== CHLRE_16g669550v5 – cysteine-S-conjugate beta-lyase, Chlamydomonas reinhardtii ==

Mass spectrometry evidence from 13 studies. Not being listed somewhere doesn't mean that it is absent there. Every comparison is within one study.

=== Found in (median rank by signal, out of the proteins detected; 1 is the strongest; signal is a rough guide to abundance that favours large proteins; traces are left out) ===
- cultured cells | rank 1100 of 2600 (11 studies, middle half 940 to 1200)

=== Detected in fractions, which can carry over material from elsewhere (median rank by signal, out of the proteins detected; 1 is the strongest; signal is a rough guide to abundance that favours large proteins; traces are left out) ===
- cultured cells, membranes | rank 260 of 1800 (1 study)
- cultured cells, thylakoids | rank 600 of 2200 (1 study)